Mus musculus Zfp790 Zfp790 protein

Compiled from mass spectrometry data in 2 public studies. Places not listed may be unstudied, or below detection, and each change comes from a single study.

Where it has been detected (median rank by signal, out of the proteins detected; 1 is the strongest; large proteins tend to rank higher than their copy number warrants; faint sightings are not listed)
- femur | no. 3200 of 6200 (1 study)
- forearm bone | no. 3200 of 6400 (1 study)
- pelvis | no. 3200 of 6100 (1 study)
- IMG microglial cells | no. 5600 of 8100 (1 study)